Title: Rattus norvegicus Spred1 (Protein Spred1) [Q3C2P9]

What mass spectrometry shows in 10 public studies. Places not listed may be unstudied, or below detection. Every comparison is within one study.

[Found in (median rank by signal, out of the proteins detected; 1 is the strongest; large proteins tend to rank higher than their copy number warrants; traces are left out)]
  brain  rank 2900 of 6100 (2 studies, 1800 to 4000)
  spinal cord  rank 3500 of 7100 (1 study)
  cerebellar white matter  rank 3000 of 4900 (1 study)
  hippocampus  rank 4100 of 8500 (2 studies, 3800 to 4300)
  frontal cortex  rank 3700 of 5800 (2 studies, 3000 to 4300)
  cerebellum molecular layer  rank 3500 of 5100 (1 study)

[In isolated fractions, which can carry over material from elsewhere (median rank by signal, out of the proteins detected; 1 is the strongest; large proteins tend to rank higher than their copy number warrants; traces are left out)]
  L6 myoblasts, membranes  rank 1300 of 6200 (1 study)

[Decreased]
  3 days of differentiation vs undifferentiated myoblasts [membrane-enriched fraction of rat L6 myoblast cell line differentiated into myotubes]: 1.6-fold (n=3)
  7-day myotubes vs undifferentiated myoblasts [membrane-enriched fraction of rat L6 myoblast cell line differentiated into myotubes]: 1.8-fold (n=3)

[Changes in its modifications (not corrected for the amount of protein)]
  S239 phosphorylation (Q3C2P9): DNP vs untreated [differentiated rat L6 myotubes]: 2.4-fold lower (n=4)